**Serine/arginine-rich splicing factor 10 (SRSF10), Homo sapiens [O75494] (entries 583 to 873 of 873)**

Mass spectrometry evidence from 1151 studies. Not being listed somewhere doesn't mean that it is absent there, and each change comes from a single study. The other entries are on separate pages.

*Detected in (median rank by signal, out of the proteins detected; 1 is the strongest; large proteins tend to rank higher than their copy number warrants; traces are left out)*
  liver  no. 2300 of 4700 (15 studies, middle half 1900 to 2900)
  myocardium  no. 1700 of 2800 (1 study)
  Tig120 fibroblasts  no. 1900 of 3500 (1 study)
  LM2 cells  no. 2800 of 7400 (1 study)
  CD4+ CAR-T cells  no. 2400 of 5100 (1 study)
  frontal lobe  no. 1800 of 3000 (1 study)
  mitral valve  no. 1800 of 3000 (1 study)
  retinal pigment epithelium  no. 2800 of 7100 (1 study)
  SNU-C5 cells (Homo sapiens with Escherichia coli)  no. 3200 of 9100 (1 study)
  blood neutrophils  no. 2100 of 4000 (6 studies, 880 to 2500)
  prefrontal cortex  no. 3100 of 8500 (1 study)
  NALM-6 cells  no. 3000 of 8100 (1 study)
  endometrium  no. 2100 of 4000 (1 study)
  esophagus  no. 2300 of 4600 (4 studies, 880 to 3700)
  NCI-H23 cells  no. 2600 of 6100 (2 studies, 2000 to 3200)
  HFFF-TERT fibroblasts  no. 2800 of 6900 (2 studies, 2300 to 3300)
  cartilage chondrocytes  no. 1900 of 3100 (1 study)
  SW1990 cells  no. 2900 of 7000 (1 study)
  coronary artery smooth muscle cells  no. 2100 of 3600 (2 studies, 2000 to 2100)
  skeletal muscle myotubes  no. 2000 of 3600 (1 study)
  SNU-C5 cells  no. 3100 of 8000 (1 study)
  UPMD2 cells  no. 1900 of 3200 (1 study)
  PL45 cells  no. 1700 of 2500 (1 study)
  AGS cells  no. 2500 of 5300 (3 studies, 1300 to 2600)
  valve interstitial cells  no. 3100 of 7600 (1 study)
  colorectal tumor  no. 2500 of 5100 (4 studies, 1300 to 3300)
  HFFF-TERT fibroblasts (Homo sapiens with Vaccinia virus)  no. 2900 of 6900 (2 studies, 2300 to 3600)
  luminal progenitor cells  no. 2700 of 5800 (1 study)
  epidermis of skin equivalent  no. 2100 of 3700 (1 study)
  induced hepatocytes  no. 2700 of 5900 (1 study)
  H4 neuroglioma cells  no. 2100 of 3500 (1 study)
  monocyte-derived mature dendritic cells  no. 2200 of 3900 (1 study)
  fibroblasts (Homo sapiens with human cytomegalovirus)  no. 2900 of 6600 (1 study)
  iPSC-derived midbrain progenitor cells  no. 2900 of 6700 (1 study)
  LNCaP AI cells  no. 2900 of 6700 (1 study)
  SW480 and SW620 cells  no. 2200 of 3700 (1 study)
  anterior lens capsule  no. 2600 of 5500 (1 study)
  KM12SM cells  no. 2900 of 6700 (1 study)
  kidney tubular epithelial cells  no. 3500 of 9200 (1 study)
  tumor  no. 2900 of 6200 (1 study)
  Panc 10.05 cells  no. 2700 of 5500 (1 study)
  ovarian clear cell carcinoma cells  no. 2900 of 6100 (1 study)
  honeycomb cyst airway  no. 2200 of 3500 (1 study)
  patient-derived tumoroids  no. 3000 of 6600 (1 study)
  placenta barrier model  no. 3100 of 7000 (1 study)
  substantia nigra  no. 2700 of 5000 (2 studies, 2200 to 3100)
  nasal mucosa  no. 2400 of 4000 (1 study)
  interventricular septum  no. 2800 of 5400 (1 study)
  293T cells (Homo sapiens with Severe acute respiratory syndrome coronavirus 2)  no. 3300 of 7600 (1 study)
  iPSC-derived neural cells  no. 3500 of 8300 (1 study)
  internal thoracic artery endothelial cells  no. 2100 of 3000 (1 study)
  gingival fibroblasts (Homo sapiens with Human alphaherpesvirus 1)  no. 2800 of 5200 (1 study)
  meibomian gland carcinoma cells  no. 2400 of 3800 (1 study)
  NCI-H1568 cells  no. 3300 of 7200 (1 study)
  451Lu cells  no. 2400 of 4000 (1 study)
  left ventricle  no. 2900 of 5600 (4 studies, 2400 to 3600)
  HFFF-TERT fibroblasts (Homo sapiens with Human betaherpesvirus 5)  no. 3300 of 7000 (2 studies, 2200 to 4300)
  dermal microvascular endothelial cells  no. 3200 of 6700 (2 studies, 2600 to 3900)
  HGEK-16 gingival keratinocytes (Homo sapiens with Aggregatibacter actinomycetemcomitans)  no. 2300 of 3300 (1 study)
  D283 Med cells  no. 3900 of 9600 (1 study)
  Huh7 cells (Homo sapiens with MERS coronavirus)  no. 3300 of 6900 (1 study)
  HFFF-TERT fibroblasts (Homo sapiens with human cytomegalovirus)  no. 3000 of 5800 (1 study)
  paraganglioma  no. 2400 of 3500 (1 study)
  monocyte-derived mature dendritic cells (Homo sapiens with Human alphaherpesvirus 2)  no. 2600 of 3900 (1 study)
  ileum  no. 2500 of 3500 (1 study)
  thoracic aorta  no. 3400 of 6800 (1 study)
  bone marrow stromal stem cells  no. 2500 of 3700 (1 study)
  cultured adipocytes  no. 3200 of 6000 (1 study)
  fibroblasts (Homo sapiens with Murine respirovirus)  no. 3600 of 7300 (1 study)
  mature monocyte-derived dendritic cells (Homo sapiens with human herpesvirus 1)  no. 2600 of 3800 (1 study)
  KBM-7 cells  no. 3700 of 7500 (1 study)
  mature monocyte-derived dendritic cells (Homo sapiens with human herpesvirus 2)  no. 2700 of 3800 (1 study)
  lung microvascular endothelial cells  no. 2900 of 4600 (1 study)
  osteoblasts  no. 3600 of 7100 (1 study)
  MCF7 and T47D cells  no. 3700 of 7400 (1 study)
  bronchoalveolar lavage fluid  no. 3000 of 4600 (1 study)
  mesangial cells  no. 3700 of 6800 (1 study)
  right atrium  no. 3300 of 5300 (1 study)
  white matter  no. 3800 of 6900 (1 study)
  kidney cortex  no. 3600 of 6200 (1 study)
  left atrium  no. 3300 of 5300 (1 study)
  temporal cortex  no. 3400 of 5300 (1 study)
  JJN-3 cells  no. 4400 of 8400 (1 study)
  KM12C cells  no. 4000 of 6800 (1 study)
  MRC-5 cells  no. 3800 of 5900 (1 study)
  MRC-5 cells (Homo sapiens with Simian adenovirus Y25 with Severe acute respiratory syndrome coronavirus 2)  no. 3800 of 5900 (1 study)
  synovial membrane  no. 4200 of 7000 (1 study)
  MDA-MB-231-LM2 cells  no. 3800 of 5600 (1 study)
  NCI-H929 cells  no. 5000 of 8500 (1 study)
  iPSC-derived neuronal cells  no. 4800 of 7600 (1 study)

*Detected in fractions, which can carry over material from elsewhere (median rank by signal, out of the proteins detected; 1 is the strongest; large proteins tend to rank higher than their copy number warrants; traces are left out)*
  HEK293F cells, nucleus  no. 170 of 5100 (1 study)
  MDA-MB-231 cells, nucleus  no. 160 of 4600 (1 study)
  HEK293 cells, Sarkosyl-soluble fraction  no. 150 of 3300 (1 study)
  SU-DHL-5 cells, chromatin  no. 170 of 3400 (1 study)
  foreskin fibroblasts, nucleus  no. 200 of 4500 (1 study)
  naive pluripotent stem cells, chromatin  no. 220 of 5600 (1 study)
  U2OS cells, chromatin  no. 230 of 3600 (2 studies, 140 to 320)
  U2OS cells, microtubule-enriched residue  no. 200 of 2800 (1 study)
  HCT116 cells, nucleus  no. 260 of 3500 (3 studies, 230 to 730)
  HD-MB03 cells, nucleus  no. 220 of 2200 (1 study)
  HEK293 cells, exported nanoparticle-condensate complexes  no. 260 of 2500 (1 study)
  HEK293 cells, polysome fractions 9-10  no. 300 of 2900 (1 study)
  Expi293F cells, ribosomes  no. 110 of 410 (1 study)
  U2OS cells, nucleus  no. 340 of 3100 (1 study)
  HL-60 cells, nucleus  no. 280 of 1900 (1 study)
  K562 cells, lysosomal insoluble fraction  no. 400 of 3600 (1 study)
  REH cells, nucleus  no. 250 of 1400 (1 study)
  engineered vascular tissue, ECM-enriched extract (guanidine)  no. 620 of 7800 (1 study)
  iPSC-derived cardiac fibroblast matrix, decellularized extracellular matrix  no. 530 of 5700 (1 study)
  Caco-2 cells, culture medium  no. 330 of 2000 (1 study)
  Jurkat cells, nucleus  no. 330 of 1900 (1 study)
  KBM-7 cells, chromatin  no. 440 of 3200 (1 study)
  fetal cortex cerebroids, cellular CHAPS-soluble fraction  no. 410 of 2700 (1 study)
  HEK293T cells, microsomes  no. 670 of 6400 (1 study)
  HEK293 cells, nucleus  no. 300 of 1200 (1 study)
  NCI-H358 tumoroids, extracellular matrix extract  no. 440 of 2500 (1 study)
  IMR-90 cells, insoluble fraction  no. 760 of 7300 (1 study)
  BLaER1 cells, chromatin  no. 630 of 4800 (1 study)
  PC-3 cells, extracellular vesicles  no. 560 of 3600 (1 study)
  KU812 cells, RNA-binding proteome  no. 350 of 1400 (1 study)
  SH-SY5Y cells, extracellular neuromelanin-like granules  no. 420 of 1900 (1 study)
  fetal cortex cerebroids, soluble ECM fraction  no. 530 of 2800 (1 study)
  HEK293 cells, nucleoplasm  no. 620 of 3700 (2 studies, 390 to 840)
  Huh7 cells, nucleus  no. 660 of 4200 (1 study)
  HL-60 cells, SMA-resistant membranes  no. 380 of 1400 (1 study)
  HEK293 cells, polysome fractions 11-20  no. 520 of 2300 (1 study)
  HEK293T cells, REEP5-positive ER membrane vesicles  no. 660 of 3700 (1 study)
  H1299 cells, nuclear inclusions  no. 660 of 3300 (1 study)
  MCF7 cells, extracellular vesicles  no. 620 of 2600 (1 study)
  HAP1 cells, nucleus  no. 590 of 2400 (1 study)
  K562 cells, NP-40-soluble fraction  no. 890 of 5400 (1 study)
  IMR-5 cells, plasma membrane  no. 820 of 4500 (1 study)
  HEK293 cells, chromatin  no. 840 of 4500 (1 study)
  virions (Zaire ebolavirus with Homo sapiens)  no. 730 of 3300 (1 study)
  MDA-MB-231 cells, mitochondria  no. 580 of 2100 (1 study)
  SiHa cells, cytoplasm  no. 610 of 2200 (1 study)
  NCCIT cells, membranes  no. 870 of 3400 (1 study)
  retina, lysis buffer extract  no. 1000 of 4400 (1 study)
  cerebral cortex, microvessels  no. 1200 of 6100 (1 study)
  HCT116 cells, cytoplasm  no. 880 of 3200 (1 study)
  NGP cells, plasma membrane  no. 1200 of 5500 (1 study)
  glioblastoma cells, mitochondria-associated membranes  no. 1400 of 7500 (1 study)
  NLF cells, plasma membrane  no. 1100 of 4300 (1 study)
  iPSC-derived motor neurons, synaptosomes  no. 970 of 3300 (1 study)
  fibroblasts, nucleus  no. 1500 of 6600 (1 study)
  HBEC34-KT cells, culture medium  no. 1300 of 5000 (1 study)
  fibroblasts, nucleus (Homo sapiens with Murine respirovirus)  no. 1500 of 6600 (1 study)
  engineered vascular tissue, soluble extract  no. 2300 of 8100 (1 study)

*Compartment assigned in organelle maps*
  nucleus  U2OS cells, NCI-H1975 cells, NCI-H2009 cells, liver, HEK293 cells, SGBS adipocytes, SGBS preadipocytes, CFBE41o- cells

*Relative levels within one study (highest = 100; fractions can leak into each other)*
  liver sinusoidal endothelial cells 100, hepatocytes 85, hepatic stellate cells 72, Kupffer cells 23
  embryoid bodies 100, induced pluripotent stem cells 80, foreskin fibroblasts 51
  HEL92.1.7 cells 100, SD-1 cells 78, PL-21 cells 78, THP-1 cells 75, down to HL-60 cells 41
  AsPC-1 cells 100, HPAC cells 89, MIA PaCa-2 cells 85, SW1990 cells 57, down to PANC-1 cells 53
  HepG2 cells 100, Huh-6 cells 98, HLF cells 96, HuH-1 cells 93, down to SNU-387 cells 37
  fractions of neural stem cells: nucleus 100, whole 15, cytosol 10
  fractions of HEK293T cells: microsomes 100, REEP5-positive ER membrane vesicles 93, whole 37
  fractions of HEK293T cells: microsomes 100, whole 32, SEC61b-positive ER membrane vesicles 31

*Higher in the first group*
  human A673 Ewing sarcoma cells; 3D culture vs 2D adherent culture, control shGFP cells: 1.4-fold (n=3)
  primary human brain astrocytes cultured from healthy cortical tissue; HIV-1 and SARS-CoV-2 co-infection vs mock: 1.4-fold (n=3)
  brain microvessels isolated from post-mortem human cortex; development group (neonates and infants) vs children and adults: 1.7-fold (n=10)
  human cultured cells; cysteine vs untreated: 2-fold (n=3)
  human FreeStyle 293-F (HEK293) suspension cells; AAV5 triple transfection (72 h) vs mock transfection: 1.8-fold (n=3)
  polysomes isolated from human Huh7 cells; poliovirus (3 h) vs mock: 26-fold (n=3)
  polysomes isolated from human Huh7 cells; poliovirus (4 h) vs mock: 49-fold (n=3)
  human induced pluripotent stem cells 201B7 vs human dermal fibroblasts HDF1388 in culture; iPSC 201B7 vs parental dermal fibroblasts: 1.6-fold (n=3)
  small extracellular vesicles from the supernatant of human iPSC-derived astrocytes; JC polyomavirus infection (day 14) vs mock infection: 7-fold (n=4)
  small extracellular vesicles from the supernatant of human iPSC-derived astrocytes; JC polyomavirus infection (day 21) vs mock infection: 9.5-fold (n=4)
  small extracellular vesicles from the supernatant of human iPSC-derived astrocytes; JC polyomavirus infection (day 28) vs mock infection: 15-fold (n=4)
  human NGN3-inducible iPSC-derived neurons (NGN3m line) differentiated in culture; day 3 vs day 0 of doxycycline-induced NGN3 differentiation: 1.6-fold (n=3)
  human NGN3-inducible iPSC-derived neurons (NGN3m line) differentiated in culture; day 5 vs day 0 of doxycycline-induced NGN3 differentiation: 2.4-fold (n=3)
  formalin-fixed paraffin-embedded kidney transplant biopsies from patients; polyomavirus BK nephropathy vs stable graft function control: quantified only in BK nephropathy (n=5, technical repeats)
  formalin-fixed paraffin-embedded liver tissue from patients with hepatocellular carcinoma; lymphocyte-rich hepatocellular carcinoma vs adjacent normal tissue: 1.6-fold (n=13)
  WHO grade I meningioma tumour tissue from patients; formalin-fixed paraffin-embedded vs fresh frozen preservation: 2.5-fold (n=8)
  extracellular vesicles secreted by human MOLM-14 acute myeloid leukemia cells; 100 nM crenolanib vs DMSO control: 1.7-fold (n=3)
  extracellular vesicles secreted by human MOLM-14 acute myeloid leukemia cells; 10 nM crenolanib plus 50 nM HPI-1 vs DMSO control: 1.5-fold (n=3)
  formalin-fixed paraffin-embedded pancreas tissue from people; acinar cell carcinoma vs normal: 1.9-fold (n=9)
  formalin-fixed paraffin-embedded pancreas tissue from people; pancreatoblastoma vs normal: 3.3-fold (n=9)
  human SW620 colorectal cancer cells; oxaliplatin vs untreated, both with OGT knockdown: 1.7-fold (n=3)
  laser-microdissected grey matter of temporal cortex from human post-mortem brain; semantic dementia vs non-demented controls: 1.7-fold (n=22)
  chromatin fraction of human U2OS cells; H2O2 (20 min) vs untreated: 1.7-fold (n=4)
  chromatin fraction of human U2OS cells; H2O2 (60 min) vs untreated: 1.9-fold (n=4)
  culture supernatant of human U937 cells; TNF plus Smac mimetic plus IDN-6556 (7 h) vs untreated: 3.6-fold (n=4)

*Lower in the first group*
  human A375 melanoma cells; A922500 (DGAT1 inhibitor, 72 h) vs untreated: 1.6-fold (n=3)
  primary B cells isolated from human peripheral blood and cultured; EBV infection (4 days) vs uninfected: 1.4-fold (n=3)
  primary B cells isolated from human peripheral blood and cultured; EBV infection (7 days) vs uninfected: 1.5-fold (n=3)
  primary B cells isolated from human peripheral blood and cultured; EBV infection (14 days) vs uninfected: 1.5-fold (n=3)
  primary B cells isolated from human peripheral blood and cultured; EBV infection (28 days) vs uninfected: 1.4-fold (n=3)
  human cerebral organoids derived from stem cells; day 70 vs day 0 of differentiation: 1.3-fold (n=4)
  human cerebral organoids derived from stem cells; day 120 vs day 0 of differentiation: 1.5-fold (n=4)
  human neocortex-derived neuroepithelial stem cell cultures; 60 days of differentiation vs undifferentiated stem cells: 1.7-fold (n=3)
  human neocortex-derived neuroepithelial stem cell cultures; 90 days of differentiation vs undifferentiated stem cells: 2.3-fold (n=3)
  human HEK293T cells; MG132 vs DMSO in cysteine-free medium: 1.7-fold (n=4)
  CD34-positive hematopoietic stem cells from mobilized peripheral blood of healthy donors, expanded in vitro; 14 days on 3D PDMS scaffolds vs day 0: 1.7-fold (n=4)
  human induced pluripotent stem cells undergoing hepatogenic differentiation; day 12 of hepatogenic differentiation vs day 0 undifferentiated: 1.9-fold (n=4)
  human induced pluripotent stem cells undergoing hepatogenic differentiation; day 20 of HC3X differentiation vs day 0 undifferentiated: 2-fold (n=4)
  human HT-29 colorectal adenocarcinoma cells; 25 µM mitragynine (24 h) vs DMSO vehicle: 1.7-fold (n=5)
  human hTERT RPE-1 retinal pigment epithelial cells; ionizing radiation-induced senescence vs proliferating cells: 2-fold (n=4)
  human KOLF2.1J iPSCs differentiated into neurons in culture; day 14 of neuronal differentiation vs undifferentiated iPSCs: 1.7-fold (n=5)
  human Ff-I01 iPSCs differentiated into hepatocyte-like cells in 2D culture; day 21 of differentiation vs day 0 iPSCs: 1.9-fold (n=3)
  NP-40-soluble proteins of human K562 cells; heat shock (0 h recovery) vs mock shock: 1.4-fold (n=3)
  NP-40-soluble proteins of human K562 cells; heat shock (1 h recovery) vs mock shock: 1.4-fold (n=3)
  NP-40-soluble proteins of human K562 cells; heat shock (2 h recovery) vs mock shock: 1.4-fold (n=3)
  NP-40-soluble proteins of human K562 cells; heat shock (3 h recovery) vs mock shock: 1.5-fold (n=3)
  lysosomes isolated by Lyso-IP from human K562 CRISPRi cells (total lysosomal extract); MYLIP knockdown vs non-targeting control: 1.6-fold (n=3)
  lysosomes isolated by Lyso-IP from human K562 CRISPRi cells (total lysosomal extract); ATP6V1E1 knockdown vs non-targeting control: 2.3-fold (n=3)
  immortalized human KM155C25 skeletal muscle satellite cells; differentiation day 3 (72 h) vs proliferating myoblasts (day -1): 1.7-fold (n=3)
  immortalized human KM155C25 skeletal muscle satellite cells; differentiation day 4 (96 h) vs proliferating myoblasts (day -1): 2-fold (n=3)
  surgically resected lung tissue from lung adenocarcinoma patients; lung adenocarcinoma vs matched adjacent normal lung: 9-fold (n=22)
  monocyte-derived myeloid cells from healthy human blood donors vs monocytes from healthy human blood donors; M2 macrophages vs monocytes: 3.8-fold (n=3)
  human MDA-MB-231 breast cancer cells; palbociclib (7 days) vs DMSO, in serum-containing medium: 2.1-fold (n=2)
  human MDA-MB-231 breast cancer cells; palbociclib (7 days) vs DMSO, serum-free medium for the last 24 h: 1.8-fold (n=3)
  human PC3 prostate cancer cells vs human RWPE-1 benign prostate epithelial cells; PC3 prostate cancer cells vs benign RWPE-1 cells, both in MEM: 2-fold (n=3)
  human ReNcell neural stem cells differentiated into neurons; day 18 vs day 0 of neuronal induction, 2D culture: 1.7-fold (n=2)
  human RPE1 cells arrested in G1 with palbociclib; enlarged cells vs contact-inhibited cells, both in palbociclib for 6 days: 1.3-fold (n=3)
  full-thickness skin biopsies from leg wounds of healthy older adults; 2 days after wounding vs 1 day after wounding: 1.6-fold (n=14)
  full-thickness skin biopsies from leg wounds of healthy older adults; 7 days after wounding vs 1 day after wounding: 1.4-fold (n=14)
  human SKOV3 ovarian cancer cells; PIK3R2 siRNA vs nonspecific siRNA: 1.7-fold (n=3)
  human SUM159 breast cancer cells; MZ1-resistant vs parental: 3.1-fold (n=4)
  human WI-38 fibroblast cells; aging vs control: 2-fold

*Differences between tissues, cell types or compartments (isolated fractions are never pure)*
  Homo sapiens; embryonal carcinoma cells vs foreskin fibroblasts: 1.6-fold higher (n=3)
  Homo sapiens CD4+ T cells; nucleus vs cytosol, resting cells: 7.8-fold higher (n=3)
  cortical brain tissue of healthy adult humans; isolated cerebral vessels vs bulk cortical tissue: 4.1-fold higher (n=4)
  Homo sapiens cultured cells; nucleus vs cytoplasm in mock-infected cells: 99-fold higher (n=4)
  Homo sapiens; fibroblasts vs iPSCs: 1.5-fold lower (n=3)
  Homo sapiens; foreskin fibroblasts vs H9 embryonic stem cells: 1.7-fold lower (n=3)
  Homo sapiens; foreskin fibroblasts vs HS980 embryonic stem cells: 1.5-fold lower (n=3)
  Homo sapiens foreskin fibroblasts; nuclear vs cytoplasmic fraction, mock-infected: 22-fold higher (n=3)
  FFPE IDH-wild-type glioblastoma tissue sections; red HAVOC partition vs bulk section: 1.7-fold higher (n=3)
  Homo sapiens HEK293F cells; nuclear fraction vs cytoplasmic fraction: 49-fold higher (n=4)
  human HEK293T cells expressing cleavable epitope-tagged REEP5; microsomes vs cell lysate: 2.6-fold higher (n=3)
  human HEK293T cells expressing cleavable epitope-tagged SEC61b; microsomes vs cell lysate: 3-fold higher (n=3)
  Homo sapiens; HepG2 cells vs PH5CH hepatocytes: 1.6-fold higher (n=3)
  Homo sapiens; HUVECs vs iPSCs: 2.9-fold lower (n=3)
  Homo sapiens iPSC-derived cortical neurons; neurites vs somata, wild-type ZNF804A: 2.1-fold lower (n=5)
  sorted cells of the IDH1-mutant astrocytoma-derived line LGG275 after growth factor withdrawal; CD44-negative GLAST-negative oligodendrocyte-like cells vs CD44-positive GLAST-positive astrocyte-like cells: 1.6-fold higher (n=3)
  human neural stem cells; nucleus vs whole cell input: 6-fold higher (n=4)
  human neural stem cells; nucleus vs cytosol: 9.5-fold higher (n=4)
  Homo sapiens; PC3 vs 22RV1 cells, both vehicle controls in full medium: 2.4-fold lower (n=2)
  Homo sapiens; RKO cells vs iPSCs: 1.4-fold lower (n=3)
  Homo sapiens cell surface; RS4;11 B-ALL cells vs EBV B lymphoblastoid cells: 2.7-fold higher (n=3)
  Homo sapiens; skull vs pelvis: 1.7-fold lower (n=15)
  formalin-fixed paraffin-embedded mid-gestation human fetal brain tissue (14-16 gestational weeks); spinal cord vs cerebral cortex: 2.6-fold lower (n=6)
  human SW480 colorectal cancer cells; small extracellular vesicles vs cell lysate: quantified only in SW480 lysate (n=3)
  human SW480 colorectal cancer cells; small membrane-bound remnants vs cell lysate: 3.8-fold lower (n=3)

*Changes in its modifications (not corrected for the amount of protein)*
  K218 acetylation (O75494): human HAP1 cells; MS-275 (3 µM, 24 h) vs untreated: 1.4-fold higher (n=3)
  S106 phosphorylation (O75494): human 59M ovarian cancer cells; CT45 siRNA vs control siRNA, untreated: 1.8-fold lower (n=4)
  S106 phosphorylation (O75494): human MCF-7 breast cancer cells; FGF4 (1 h) vs untreated: 3.3-fold higher (n=3)
  S106 phosphorylation (O75494): human OVCAR5 ovarian cancer cells; cisplatin for 24 h vs untreated, V5 control cells: 2.2-fold lower (n=4)
  S106 phosphorylation (O75494): human OVCAR5 ovarian cancer cells; cisplatin for 24 h vs untreated, V5-CT45 cells: 3.6-fold lower (n=4)
  S106 phosphorylation (O75494): human PANC-1 pancreatic carcinoma cells; vvDD-IL2 vaccinia virus infection vs mock: 1.3-fold higher (n=4)
  S106 phosphorylation (O75494): human retinal pigment epithelial cells; USP7 inhibitor (2 h) vs untreated: 1.7-fold lower (n=3)
  S106 phosphorylation (O75494): human retinal pigment epithelial cells; okadaic acid vs untreated: 1.5-fold higher (n=3)
  S107 phosphorylation (O75494): human RPE1 epithelial cells; DYRK1B-SFB overexpression (doxycycline, 36 h) vs DYRK1B control line: 1.3-fold higher (n=2)
  S107 phosphorylation (O75494): human SW837 colorectal cancer cells; MRTX1257 (72 h) vs DMSO: 1.4-fold lower (n=4)
  S129 phosphorylation (O75494): human Jurkat T cells; activation for 6 h vs unstimulated: 3.8-fold higher (n=3)
  S129 phosphorylation (O75494): differentiated human SGBS adipocytes at day 12; 2 µM rosiglitazone vs solvent control: 44-fold lower (n=4)
  S129 phosphorylation (O75494): human SW-480 colorectal adenocarcinoma cells; LB-100 (4 µM, 12 h) vs untreated: 1.8-fold lower (n=4)
  S131 phosphorylation (O75494): human H1975 lung adenocarcinoma cells; osimertinib-resistant AZR4 vs sensitive parental, both treated with 50 nM osimertinib for 1 h: 1.6-fold higher (n=3)
  S131 phosphorylation (O75494): human OVCAR5 ovarian cancer cells; cisplatin for 24 h vs untreated, V5 control cells: 2.1-fold higher (n=4)
  S131 phosphorylation (O75494): human OVCAR5 ovarian cancer cells; cisplatin for 24 h vs untreated, V5-CT45 cells: 3.2-fold higher (n=4)
  S131 phosphorylation (O75494): human SW-480 colorectal adenocarcinoma cells; LB-100 (4 µM, 12 h) vs untreated: 1.5-fold lower (n=4)
  S131 phosphorylation (O75494): human SW837 colorectal cancer cells; MRTX1257 (72 h) vs DMSO: 1.7-fold higher (n=4)
  S131 and/or S133 phosphorylation (O75494): human iPSC-derived alveolar epithelial type 2 cells carrying doxycycline-inducible KRAS G12D; doxycycline-induced KRAS G12D vs vehicle: 1.7-fold lower (n=4)
  S133 phosphorylation (O75494): human H1975 lung adenocarcinoma cells; osimertinib-resistant AZR4 vs sensitive parental, both treated with 50 nM osimertinib for 1 h: 1.6-fold higher (n=3)
  S133 phosphorylation (O75494): human MM.1S multiple myeloma cells; 18 nM carfilzomib (24 h) vs DMSO: 9-fold higher (n=3)
  S133 phosphorylation (O75494): human OVCAR5 ovarian cancer cells; cisplatin for 24 h vs untreated, V5 control cells: 1.7-fold higher (n=4)
  S133 phosphorylation (O75494): human OVCAR5 ovarian cancer cells; cisplatin for 24 h vs untreated, V5-CT45 cells: 1.9-fold higher (n=4)
  S133 phosphorylation (O75494): human SW-480 colorectal adenocarcinoma cells; LB-100 (4 µM, 12 h) vs untreated: 1.6-fold lower (n=4)
  S156 phosphorylation (O75494): human 59M ovarian cancer cells; CT45 siRNA vs control siRNA, untreated: 2.3-fold higher (n=4)
  S156 phosphorylation (O75494): human pluripotent stem cells differentiating into cerebral organoids; 4 days vs 0 min of differentiation: 1.9-fold lower (n=4)
  S158 phosphorylation (O75494): human NCI-H358 lung cancer cells; MRTX1257 (24 h) vs DMSO: 1.5-fold higher (n=4)
  S158 phosphorylation (O75494): human MIA PaCa-2 pancreatic cancer cells; MRTX1257 (24 h) vs DMSO: 1.6-fold higher (n=4)
  S158 phosphorylation (O75494): human U251 glioblastoma cells; 10 µM ALGERNON (72 h) vs untreated: 1.9-fold lower (n=4)
  S160 phosphorylation (O75494): human OVCAR5 ovarian cancer cells; cisplatin for 24 h vs untreated, V5-CT45 cells: quantified only in CT45 cisplatin 24h (n=4)
  S160 phosphorylation (O75494): human pluripotent stem cells differentiating into cerebral organoids; 1 day vs 0 min of differentiation: 1.4-fold lower (n=4)
  S160 phosphorylation (O75494): human pluripotent stem cells differentiating into cerebral organoids; 4 days vs 0 min of differentiation: 1.8-fold lower (n=4)
  S160 phosphorylation (O75494): human SW837 colorectal cancer cells; MRTX1257 (72 h) vs DMSO: 4.2-fold higher (n=4)
  S160 phosphorylation (O75494): human U251 glioblastoma cells; 10 µM ALGERNON (72 h) vs untreated: 1.9-fold lower (n=4)
  S179 phosphorylation (O75494): human BL-2 Burkitt lymphoma cells; 30 min anti-IgM stimulation vs unstimulated, both with DMSO solvent: 1.4-fold lower (n=2)
  S209 phosphorylation (O75494): human PANC-1 pancreatic carcinoma cells; vvDD-IL2 vaccinia virus infection vs mock: 2.1-fold higher (n=4)
  S249 and/or S251 phosphorylation (O75494): human U251 glioblastoma cells; 10 µM ALGERNON (72 h) vs untreated: 1.8-fold lower (n=4)
  S251 phosphorylation (O75494): human PANC-1 pancreatic carcinoma cells; vvDD-IL2 vaccinia virus infection vs mock: 1.3-fold higher (n=4)
  S253 phosphorylation (O75494): human NCI-H358 lung cancer cells; MRTX1257 (24 h) vs DMSO: 1.5-fold higher (n=4)
  S253 phosphorylation (O75494): human Jurkat T cells; activation for 18 h vs unstimulated: 1.6-fold lower (n=3)
  S256 and/or S259 phosphorylation (O75494): human retinal pigment epithelial cells; USP7 inhibitor (2 h) vs untreated: 1.4-fold lower (n=3)
  S256 and/or S259 phosphorylation (O75494): human retinal pigment epithelial cells; USP7 inhibitor (4 h) vs untreated: 1.6-fold lower (n=2)
  S256 and/or S259 phosphorylation (O75494): human retinal pigment epithelial cells; okadaic acid vs untreated: 2.2-fold lower (n=3)
  T92 phosphorylation (O75494): human BL-2 Burkitt lymphoma cells; 30 min anti-IgM stimulation vs unstimulated, both with DMSO solvent: 1.4-fold lower (n=2)
  T92 phosphorylation (O75494): human DLD-1 cells; 10% serum (10 min) vs untreated: 3.5-fold lower (n=4)
  T92 phosphorylation (O75494): human SW-480 colorectal adenocarcinoma cells; LB-100 (4 µM, 12 h) vs untreated: 2.1-fold higher (n=4)
  Y40 phosphorylation (O75494): human ML-1 cells; 10% serum (10 min) vs untreated: 9.6-fold higher (n=4)